Title: Gnas (Guanine nucleotide-binding protein G(s) subunit alpha isoforms short) in Rattus norvegicus [P63095]

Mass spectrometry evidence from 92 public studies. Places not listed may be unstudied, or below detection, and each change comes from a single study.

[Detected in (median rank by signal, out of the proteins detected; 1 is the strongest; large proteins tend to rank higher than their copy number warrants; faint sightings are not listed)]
- bone marrow mesenchymal stromal cells; #300 of 7300 (1 study)
- neurointermediate lobe of pituitary; #340 of 7400 (2 studies, 290 to 390)
- INS-1 832/13 cells; #250 of 3200 (1 study)
- trigeminal ganglion; #360 of 4800 (1 study)
- RCS cells; #450 of 3400 (1 study)
- frontal cortex; #610 of 5800 (2 studies, 260 to 950)
- prostate; #500 of 3900 (1 study)
- medial amygdala; #580 of 4500 (1 study)
- oligodendrocyte precursor cells; #510 of 3400 (1 study)
- spinal cord; #750 of 5500 (4 studies, 550 to 1300)
- INS-1E cells; #1000 of 10000 (1 study)
- cerebellum molecular layer; #780 of 5100 (1 study)
- cultured neuronal cells; #890 of 6300 (1 study)
- cerebellar white matter; #790 of 4900 (1 study)
- biotube graft; #460 of 1600 (1 study)
- submandibular gland; #820 of 4700 (1 study)
- INS-1 cells; #860 of 5000 (1 study)
- lung; #930 of 5100 (3 studies, 630 to 1100)
- hippocampus; #890 of 4400 (9 studies, middle half 760 to 940)
- spinal dorsal horn; #580 of 1700 (1 study)
- brain; #810 of 3200 (7 studies, 610 to 1600)
- cochlea; #680 of 2000 (1 study)
- nucleus accumbens; #1200 of 5900 (2 studies, 940 to 1400)
- heart left ventricle; #910 of 3300 (4 studies, 330 to 1300)
- kidney; #1000 of 4000 (6 studies, 790 to 1300)
- neocortex; #920 of 3300 (1 study)
- medial prefrontal cortex; #1100 of 4500 (1 study)
- cerebral cortex; #1000 of 3900 (1 study)
- cortical neurons; #940 of 3300 (2 studies, 780 to 1100)
- cardiomyocyte-neuron co-culture; #840 of 2500 (1 study)
- spleen; #870 of 2600 (1 study)
- primitive heart tube; #1400 of 7100 (1 study)
- urine; #740 of 1900 (1 study)
- PC12 cells; #1000 of 3700 (2 studies, 540 to 1600)
- Sertoli cells; #1100 of 4400 (1 study)
- atrial cardiomyocytes; #1100 of 4400 (1 study)
- glomerulus; #1400 of 6200 (1 study)
- NR8383 cells; #1000 of 3600 (2 studies, 790 to 1300)
- heart primordium; #1500 of 7200 (1 study)
- C6 cells; #640 of 1300 (1 study)
- R28 cells; #1200 of 4200 (1 study)
- retina; #480 of 690 (1 study)
- skeletal muscle; #940 of 2600 (2 studies, 880 to 1000)
- heart ventricle; #870 of 2100 (1 study)
- heart; #890 of 2100 (11 studies, middle half 790 to 1200)
- astrocytes; #1200 of 3700 (1 study)
- cardiac fibroblasts; #1000 of 2800 (1 study)
- muscle; #770 of 1400 (1 study)
- right ventricle; #1700 of 5300 (1 study)
- liver; #1400 of 3500 (10 studies, middle half 1100 to 1800)
- cardiomyocytes; #1600 of 4200 (2 studies, 1600 to 1700)
- NR8383 macrophages; #910 of 1300 (1 study)
- kidney tubules; #2000 of 5900 (1 study)
- left ventricle; #1900 of 5400 (1 study)
- thymus; #1700 of 3800 (1 study)
- testis; #1600 of 3000 (4 studies, 1500 to 2300)
- right atrium; #2500 of 5700 (1 study)
- left atrium; #2600 of 5600 (1 study)
- spermatocytes; #2800 of 4300 (1 study)

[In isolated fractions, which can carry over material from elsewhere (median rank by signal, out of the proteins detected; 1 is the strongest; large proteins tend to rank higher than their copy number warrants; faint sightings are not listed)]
- cultured neurons, membranes; #190 of 2300 (1 study)
- frontal cortex, synaptosomes; #560 of 6700 (1 study)
- INS-1E cells, membranes; #810 of 9300 (1 study)
- INS-1E cells, nucleus; #820 of 9300 (1 study)
- PC12 cells, culture medium; #300 of 1200 (1 study)
- prefrontal cortex, synaptosomes; #370 of 1800 (1 study)
- spermatids, manchette; #390 of 1700 (1 study)
- L6 myoblasts, membranes; #760 of 6200 (1 study)
- hippocampus, synaptosomes; #500 of 2100 (1 study)
- hippocampus, synaptoneurosomes; #680 of 3800 (1 study)
- cultured neuronal cells, culture medium; #690 of 2900 (1 study)
- INS-1E cells, cytoplasm; #1200 of 6800 (1 study)

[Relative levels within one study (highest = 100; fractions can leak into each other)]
- right ventricle 100, left ventricle 92, right atrium 50, left atrium 41
- brain 100, lung 64, kidney 56, heart 49, down to testis 17
- kidney 100, lung 86, skeletal muscle 78, testis 27

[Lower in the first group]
- thapsigargin 200 nM (16 h) vs untreated [rat INS-1E insulinoma cells]: 1.4-fold (n=2)
- thapsigargin 200 nM (24 h) vs untreated [rat INS-1E insulinoma cells]: 1.3-fold (n=2)

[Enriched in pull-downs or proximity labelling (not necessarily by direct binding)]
- Tent5a wild-type pull-down vs uninduced control pull-down [anti-HA pull-downs from rat INS-1E cells]: quantified only in Tent5a WT (n=4)
- catalytically inactive Tent5a M1 pull-down vs uninduced control pull-down [anti-HA pull-downs from rat INS-1E cells]: quantified only in Tent5a M1 (n=4)

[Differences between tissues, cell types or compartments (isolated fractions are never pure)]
- synaptic vesicle fraction vs synaptosome fraction [Rattus norvegicus brain]: 48-fold lower (n=3)
- brain vs liver [Rattus norvegicus]: 2.8-fold higher (n=3)
- cardiac fibroblasts vs cardiomyocytes [Rattus norvegicus]: 2.4-fold higher (n=3)
- nucleus vs total lysate [Rattus norvegicus INS-1E cells]: 1.8-fold higher (n=3)
- kidney vs liver [Rattus norvegicus]: 1.7-fold higher (n=3)
- left atrium vs left ventricle [heart tissue of rats]: 1.9-fold lower (n=3)
- liver vs brain [Rattus norvegicus]: 4.2-fold lower (n=8, technical repeats)
- skeletal muscle vs liver, both fresh frozen [Rattus norvegicus]: 1.6-fold higher (n=4)
- right atrium vs right ventricle [heart tissue of rats]: 2-fold lower (n=3)
- testis vs kidney [Rattus norvegicus]: 3.5-fold lower (n=4)